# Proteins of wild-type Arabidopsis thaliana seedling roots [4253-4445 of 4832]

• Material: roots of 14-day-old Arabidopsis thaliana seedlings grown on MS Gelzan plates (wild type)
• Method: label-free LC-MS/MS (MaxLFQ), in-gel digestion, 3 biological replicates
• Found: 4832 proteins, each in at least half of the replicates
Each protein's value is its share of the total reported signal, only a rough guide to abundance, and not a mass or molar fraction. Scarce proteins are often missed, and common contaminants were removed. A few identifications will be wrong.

4253. At2g27900 AT2G27900 protein [AT2G27900] [12 ppm]
4254. At5g24010 Probable receptor-like protein kinase At5g24010 [Q9FLW0] [12 ppm]
4255. gpmA1 2,3-bisphosphoglycerate-dependent phosphoglycerate mutase 1 [Q9LM13] [12 ppm, seen in 2 of 3]
4256. D2HGDH D-2-hydroxyglutarate dehydrogenase, mitochondrial [O23240] [12 ppm]
4257. PER7 Peroxidase 7 [Q9SY33] [12 ppm]
4258. LUC7RL LETHAL UNLESS CBC 7 RL [AT5G51410.1] [12 ppm]
4259. AATL1 Lysine histidine transporter-like 8 [Q9SX98] [12 ppm, seen in 2 of 3]
4260. At3g45770 Enoyl-[acyl-carrier-protein] reductase, mitochondrial [Q8LCU7] [12 ppm]
4261. At5g39840 DExH-box ATP-dependent RNA helicase DExH18, mitochondrial [F4KFV7] [12 ppm]
4262. RBR1 Retinoblastoma-related protein 1 [Q9LKZ3] [12 ppm]
4263. At3g58050 Uncharacterized protein [AT3G58050] [12 ppm]
4264. TRX4 Thioredoxin H4 [Q39239] [12 ppm]
4265. RABF2A Ras-related protein RABF2a [P31582] [12 ppm, seen in 2 of 3]
4266. RPL12C Large ribosomal subunit protein uL11x [Q9FF52] [12 ppm]
4267. At4g11410 NAD(P)-binding Rossmann-fold superfamily protein [AT4G11410] [12 ppm]
4268. At1g74010 strictosidine synthase [AT1G74010] [12 ppm]
4269. At4g16800 Probable enoyl-CoA hydratase 2, mitochondrial [F4JML5] [12 ppm]
4270. OSCA1 Hyperosmolality-gated Ca2+ permeable channel 1.1 [Q9XEA1] [12 ppm]
4271. XYLT Beta-1,2-xylosyltransferase [Q9LDH0] [12 ppm, seen in 2 of 3]
4272. CAP-D2 Condensin-1 complex subunit CAP-D2 [A0A1I9LM04] [12 ppm, seen in 2 of 3]
4273. NDC1 Alternative NAD(P)H-ubiquinone oxidoreductase C1, chloroplastic/mitochondrial [Q8GXR9] [12 ppm]
4274. PEX14 Peroxisomal membrane protein PEX14 [Q9FXT6] [12 ppm]
4275. PP2A3 Serine/threonine-protein phosphatase PP2A-3 catalytic subunit [Q07100] [12 ppm]
4276. NUP43 Nuclear pore complex protein NUP43 [Q24JJ9] [12 ppm]
4277. APC1 Calcium-dependent mitochondrial ATP-magnesium/phosphate carrier protein 1 [Q9FLS8] [12 ppm]
4278. COAE Dephospho-CoA kinase [Q9ZQH0] [12 ppm]
4279. At3g45310 Thiol protease aleurain-like [Q8RWQ9] [12 ppm]
4280. AKR2A Ankyrin repeat domain-containing protein 2A [Q9SAR5] [12 ppm, seen in 2 of 3]
4281. RABA4C Ras-related protein RABA4c [Q9FE79] [12 ppm]
4282. SCPL42 Serine carboxypeptidase-like 42 [Q9FH05] [12 ppm]
4283. GATB Glutamyl-tRNA(Gln) amidotransferase subunit B, chloroplastic/mitochondrial [Q9FV81] [12 ppm]
4284. At1g19370 F18O14.9 [AT1G19370] [12 ppm]
4285. MBD10 Methyl-CpG-binding domain-containing protein 10 [Q9XI36] [12 ppm, seen in 2 of 3]
4286. At5g14260 Uncharacterized protein At5g14260 [AT5G14260] [12 ppm]
4287. At4g27740 Protein yippee-like At4g27740 [Q2V3E2] [12 ppm]
4288. TPS22 Terpenoid synthase 22 [Q9LQ27] [12 ppm]
4289. At2g28990 Probable leucine-rich repeat receptor-like protein kinase At2g28990 [O81069] [12 ppm]
4290. COG8 Conserved oligomeric Golgi complex subunit 8 [Q84K25] [12 ppm]
4291. LOX2 Lipoxygenase 2, chloroplastic [P38418] [12 ppm]
4292. RID3 Protein ROOT INITIATION DEFECTIVE 3 [Q9M3B4] [12 ppm]
4293. CBSDUFCH1 Putative DUF21 domain-containing protein At3g13070, chloroplastic [Q9LK65] [12 ppm]
4294. At1g75210 Cytosolic IMP-GMP specific 5-nucleotidase, putative [AT1G75210] [12 ppm]
4295. At2g23940 Transmembrane protein [AT2G23940] [12 ppm]
4296. U1A U1 small nuclear ribonucleoprotein A [Q39244] [12 ppm]
4297. TTM1 Inorganic pyrophosphatase TTM1 [Q9C9B9] [12 ppm]
4298. RPL9 Large ribosomal subunit protein bL9c [P25864] [12 ppm]
4299. BUP Bursting pollen [AT5G04480.1] [12 ppm]
4300. ENODL19 Early nodulin-like protein 19 [Q9STZ8] [12 ppm]
4301. NEDD1 Protein NEDD1 [B3H5K9] [12 ppm]
4302. GULLO5 L-gulonolactone oxidase 5 [O81030] [12 ppm]
4303. ARF8 Auxin response factor 8 [Q9FGV1] [12 ppm]
4304. CB5-A Cytochrome b5 isoform A [Q9FDW8] [12 ppm]
4305. PNP1 Polyribonucleotide nucleotidyltransferase 1, chloroplastic [Q8GZQ3] [12 ppm]
4306. At2g37660 Uncharacterized protein At2g37660, chloroplastic [O80934] [12 ppm]
4307. At1g01920 SET domain-containing protein [AT1G01920] [12 ppm]
4308. At1g29025 Calcium-binding EF-hand family protein [AT1G29025] [12 ppm]
4309. PEX11A Peroxisomal membrane protein 11A [Q9FZF1] [12 ppm]
4310. XBAT35 Putative E3 ubiquitin-protein ligase XBAT35 [Q4FE47] [12 ppm, seen in 2 of 3]
4311. At2g46560 Uncharacterized protein At2g46560 [AT2G46560] [12 ppm]
4312. RNJ Ribonuclease J [Q84W56] [12 ppm]
4313. DDL FHA domain-containing protein DDL [Q8W4D8] [12 ppm]
4314. SBT1.5 Subtilisin-like protease SBT1.5 [Q9LUM3] [12 ppm]
4315. NDR8 nuclear Dbf2-related 8 [AT5G09890] [12 ppm]
4316. B'ETA Serine/threonine protein phosphatase 2A 59 kDa regulatory subunit B' eta isoform [Q9LU89] [12 ppm]
4317. RBM25 RNA-binding motif protein 25 [Q8VY15] [12 ppm]
4318. XLG3 Extra-large guanine nucleotide-binding protein 3 [Q9C516] [12 ppm]
4319. ABCB27 ABC transporter B family member 27 [Q0WML0] [12 ppm, seen in 2 of 3]
4320. LCAT3 Phospholipase A(1) LCAT3 [Q93V61] [12 ppm, seen in 2 of 3]
4321. CESA2 Cellulose synthase A catalytic subunit 2 [UDP-forming] [O48947] [12 ppm]
4322. AERO2 Endoplasmic reticulum oxidoreductin-2 [Q7X9I4] [12 ppm]
4323. PRP40A Pre-mRNA-processing protein 40A [B6EUA9] [12 ppm]
4324. PRMT16 Protein arginine N-methyltransferase 1.6 [Q944R7] [12 ppm]
4325. rpl14 Large ribosomal subunit protein uL14c [P56792] [12 ppm]
4326. At3g16230 AT3G16230 protein [AT3G16230] [12 ppm]
4327. ZDP Polynucleotide 3'-phosphatase ZDP [Q84JE8] [12 ppm]
4328. At5g51880 Fe2OG dioxygenase domain-containing protein [AT5G51880] [12 ppm]
4329. At4g17370 Oxidoreductase family protein [AT4G17370] [12 ppm]
4330. PEX1 Peroxisomal ATPase PEX1 [Q9FNP1] [12 ppm]
4331. PPA1 Soluble inorganic pyrophosphatase 1 [Q93V56] [12 ppm, seen in 2 of 3]
4332. REF6 Lysine-specific demethylase REF6 [Q9STM3] [12 ppm, seen in 2 of 3]
4333. NOP2C rRNA (cytosine-C(5))-methyltransferase NOP2C [Q84MA1] [12 ppm]
4334. UBP5 Ubiquitin carboxyl-terminal hydrolase 5 [O22207] [11 ppm, seen in 2 of 3]
4335. At3g11560 Uncharacterized protein At3g11560 [AT3G11560] [11 ppm]
4336. SHH2 Protein SAWADEE HOMEODOMAIN HOMOLOG 2 [Q8RWJ7] [11 ppm]
4337. CAMTA2 Calmodulin-binding transcription activator 2 [Q6NPP4] [11 ppm, seen in 2 of 3]
4338. CYP86A4 Cytochrome P450 86A4 [Q9LMM1] [11 ppm]
4339. At1g15860 Defective in cullin neddylation protein [AT1G15860] [11 ppm]
4340. PER35 Peroxidase 35 [Q96510] [11 ppm]
4341. MEF14 mitochondrial editing factor 14 [AT3G26780.1] [11 ppm, seen in 2 of 3]
4342. KAPP Protein phosphatase 2C 70 [P46014] [11 ppm]
4343. At4g35500 non-specific serine/threonine protein kinase [AT4G35500] [11 ppm]
4344. At5g19150 ATP-dependent (S)-NAD(P)H-hydrate dehydratase [Q94AF2] [11 ppm]
4345. MSRA3 Peptide methionine sulfoxide reductase A3 [Q9LY14] [11 ppm]
4346. At3g58180 Deoxyhypusine hydroxylase [Q94JW0] [11 ppm]
4347. At4g34412 At4g34412 [AT4G34412] [11 ppm]
4348. At1g24610 (thale cress) hypothetical protein [AT1G24610] [11 ppm]
4349. At4g32605 AT4G32605 protein [AT4G32605] [11 ppm]
4350. KINUA Kinesin-like protein KIN-UA [Q9FZ06] [11 ppm]
4351. At4g25680 PPPDE domain-containing protein [AT4G25680] [11 ppm]
4352. At3g08740 Elongation factor P (EF-P) family protein [AT3G08740] [11 ppm, seen in 2 of 3]
4353. CYP721A1 cytochrome P450, family 721, subfamily A, polypeptide 1 [AT1G75130] [11 ppm]
4354. MNU2 Mitochondrial Nuclease2 [AT5G09840.1] [11 ppm]
4355. MUB3 Membrane-anchored ubiquitin-fold protein 3 [Q9SW27] [11 ppm, seen in 2 of 3]
4356. At4g36945 PI-PLC X domain-containing protein At5g67130 [AT4G36945] [11 ppm]
4357. VAMP713 Vesicle-associated membrane protein 713 [Q9LFP1] [11 ppm]
4358. FTSHI2 Probable inactive ATP-dependent zinc metalloprotease FTSHI 2, chloroplastic [A8MPR5] [11 ppm]
4359. At3g20920 Translocation protein SEC62 [AT3G20920] [11 ppm]
4360. GSTF13 Glutathione S-transferase F13 [Q9LZI9] [11 ppm, seen in 2 of 3]
4361. At1g12760 E3 ubiquitin-protein ligase At1g12760 [Q9LN71] [11 ppm, seen in 2 of 3]
4362. At1g09160 Probable protein phosphatase 2C 5 [O80492] [11 ppm]
4363. At1g18250 Thaumatin-like protein [P50699] [11 ppm, seen in 2 of 3]
4364. LOT [AT1G50120.1] [11 ppm, seen in 2 of 3]
4365. At1g80170 Probable polygalacturonase At1g80170 [Q94AJ5] [11 ppm]
4366. At1g62600 Flavin-containing monooxygenase FMO GS-OX-like 4 [Q94BV5] [11 ppm]
4367. ALA1 Phospholipid-transporting ATPase 1 [P98204] [11 ppm]
4368. CALS1 Callose synthase 1 [Q9AUE0] [11 ppm]
4369. OXA1 Mitochondrial inner membrane protein OXA1 [Q42191] [11 ppm, seen in 2 of 3]
4370. At4g36210 Transmembrane/coiled-coil protein (DUF726) [AT4G36210] [11 ppm]
4371. At3g08980 Mitochondrial inner membrane protease subunit 2 [AT3G08980] [11 ppm, seen in 2 of 3]
4372. NSP3 Thiohydroximate-O-sulfate sulfur/sulfate-lyase (nitrile-forming) NSP3 [O04318] [11 ppm, seen in 2 of 3]
4373. At3g56030 Pentatricopeptide repeat-containing protein At3g56030, mitochondrial [Q9LY43] [11 ppm]
4374. TMN6 Transmembrane 9 superfamily member 6 [Q9C720] [11 ppm, seen in 2 of 3]
4375. UGT71B1 UDP-glycosyltransferase 71B1 [Q9LSY9] [11 ppm]
4376. CRRSP55 Cysteine-rich repeat secretory protein 55 [Q9LV60] [11 ppm]
4377. At2g32000 DNA topoisomerase 3-beta [F4ISQ7] [11 ppm]
4378. CPSF30 30-kDa cleavage and polyadenylation specificity factor 30 [A9LNK9] [11 ppm]
4379. CYP706A1 cytochrome P450, family 706, subfamily A, polypeptide 1 [AT4G22690] [11 ppm]
4380. LHT1 Lysine histidine transporter 1 [Q9FKS8] [11 ppm]
4381. GLCAT14B Beta-glucuronosyltransferase GlcAT14B [Q9LFQ0] [11 ppm, seen in 2 of 3]
4382. At2g19130 G-type lectin S-receptor-like serine/threonine-protein kinase At2g19130 [O64477] [11 ppm]
4383. At5g26110 non-specific serine/threonine protein kinase [AT5G26110] [11 ppm, seen in 2 of 3]
4384. HYC2 HYCCIN 2 [AT5G64090] [11 ppm]
4385. At5g45490 Probable disease resistance protein At5g45490 [Q9FHI7] [11 ppm, seen in 2 of 3]
4386. ATPD ATP synthase subunit delta, chloroplastic [Q9SSS9] [11 ppm]
4387. At4g24730 Manganese-dependent ADP-ribose/CDP-alcohol diphosphatase [Q9SB68] [11 ppm]
4388. TIC100 Protein TIC 100 [Q8LPR8] [11 ppm]
4389. RRP42 ribosomal RNA processing 42 [AT3G07750.1] [11 ppm]
4390. RH57 DEAD-box ATP-dependent RNA helicase 57 [Q84TG1] [11 ppm]
4391. MOS1 Protein MODIFIER OF SNC1 1 [Q9SB63] [11 ppm]
4392. At5g63440 UPF0235 protein At5g63440 [Q8GWQ6] [10 ppm, seen in 2 of 3]
4393. At4g01040 Chitinase domain-containing protein 1 [AT4G01040] [10 ppm, seen in 2 of 3]
4394. COX6B-1 Cytochrome c oxidase subunit 6b-1 [Q9S7L9] [10 ppm, seen in 2 of 3]
4395. At1g22930 T-complex protein 11 [AT1G22930] [10 ppm]
4396. At1g72880 AT1G72880 protein [AT1G72880] [10 ppm]
4397. ISPD 2-C-methyl-D-erythritol 4-phosphate cytidylyltransferase, chloroplastic [P69834] [10 ppm]
4398. AAPT1 Choline/ethanolaminephosphotransferase 1 [O82567] [10 ppm, seen in 2 of 3]
4399. At5g13260 Coiled-coil domain-containing protein SCD2 [AT5G13260] [10 ppm, seen in 2 of 3]
4400. At2g20060 Large ribosomal subunit protein uL4m [AT2G20060] [10 ppm]
4401. At2g44510 Protein BCCIP homolog [O64885] [10 ppm, seen in 2 of 3]
4402. At1g24300 GYF domain-containing protein [AT1G24300] [10 ppm]
4403. At1g17350 Probable complex I intermediate-associated protein 30 [Q9LQI7] [10 ppm]
4404. At5g65860 Protein arginine N-methyltransferase 2 [AT5G65860] [10 ppm]
4405. GSTU28 Glutathione S-transferase U28 [Q9C8M3] [10 ppm]
4406. At1g78140 Uncharacterized methyltransferase At1g78140, chloroplastic [Q8LBV4] [10 ppm]
4407. HEMA2 Glutamyl-tRNA reductase 2, chloroplastic [P49294] [10 ppm, seen in 2 of 3]
4408. GK-2 Guanylate kinase 2 [Q9M682] [10 ppm]
4409. At2g23890 Uncharacterized protein At2g23890 [AT2G23890] [10 ppm]
4410. At2g44710 RNA-binding (RRM/RBD/RNP motifs) family protein [AT2G44710] [10 ppm]
4411. HXK2 Hexokinase-2 [P93834] [10 ppm]
4412. mTERF13 [AT1G61990.1] [10 ppm, seen in 2 of 3]
4413. At3g45740 Hydrolase family protein / HAD-superfamily protein [AT3G45740] [10 ppm]
4414. MGL Methionine gamma-lyase [Q9SGU9] [10 ppm, seen in 2 of 3]
4415. FPG1 Formamidopyrimidine-DNA glycosylase [O80358] [10 ppm]
4416. At1g15480 Pentatricopeptide repeat-containing protein At1g15480, mitochondrial [Q9XI21] [10 ppm]
4417. DTX21 Protein DETOXIFICATION 21 [Q8W488] [10 ppm]
4418. AGD4 ADP-ribosylation factor GTPase-activating protein AGD4 [Q9SMX5] [10 ppm]
4419. FNRL FERREDOXIN-NADP(+) OXIDOREDUCTASE -LIKE [AT1G15140.1] [10 ppm]
4420. UCH3 Ubiquitin carboxyl-terminal hydrolase 3 [Q8GWE1] [10 ppm]
4421. CYP702A5 cytochrome P450, family 702, subfamily A, polypeptide 5 [AT4G15393] [10 ppm]
4422. RMD5 Protein RMD5 homolog [Q9T075] [10 ppm]
4423. ALG9 Alpha-1,2-mannosyltransferase ALG9 [Q9FZ49] [10 ppm, seen in 2 of 3]
4424. DGAT2 Diacylglycerol O-acyltransferase 2 [Q9ASU1] [10 ppm, seen in 2 of 3]
4425. JAL4 Jacalin-related lectin 4 [Q9LQ31] [10 ppm]
4426. HMGA HMG-Y-related protein A [Q43386] [10 ppm]
4427. AtHMP35 HEAVY METAL ASSOCIATED PROTEIN 35 [AT4G16380] [10 ppm, seen in 2 of 3]
4428. CYP22 Peptidyl-prolyl cis-trans isomerase CYP22 [Q9ZVJ4] [10 ppm, seen in 2 of 3]
4429. SMC2-1 Structural maintenance of chromosomes protein 2-1 [Q9C5Y4] [10 ppm]
4430. At4g35750 AT4G35750 protein [AT4G35750] [10 ppm]
4431. ycf2-A Protein Ycf2 [P56786] [10 ppm]
4432. At1g11360 UspA domain-containing protein [AT1G11360] [10 ppm]
4433. OFUT35 O-fucosyltransferase 35 [Q94BY4] [10 ppm]
4434. NBR1 Protein NBR1 homolog [Q9SB64] [10 ppm]
4435. OVA1 Methionine--tRNA ligase, chloroplastic/mitochondrial [Q9M2T9] [10 ppm]
4436. FTSH9 ATP-dependent zinc metalloprotease FTSH 9, chloroplastic [Q9FIM2] [10 ppm, seen in 2 of 3]
4437. At3g12030 Calcium load-activated calcium channel [AT3G12030] [10 ppm]
4438. At5g24460 Uncharacterized protein [AT5G24460] [10 ppm, seen in 2 of 3]
4439. At3g05280 Protein YIP [AT3G05280] [10 ppm]
4440. RBG3 Glycine-rich RNA-binding protein 3, mitochondrial [Q9FNR1] [10 ppm, seen in 2 of 3]
4441. RABG2 Ras-related protein RABG2 [Q9SJ11] [9.9 ppm]
4442. SQD1 UDP-sulfoquinovose synthase, chloroplastic [O48917] [9.9 ppm, seen in 2 of 3]
4443. B3GALT12 Probable beta-1,3-galactosyltransferase 12 [Q66GS2] [9.9 ppm]
4444. PHO1;H3 Phosphate transporter PHO1 homolog 3 [Q6R8G7] [9.9 ppm]
4445. PER55 Peroxidase 55 [Q96509] [9.8 ppm]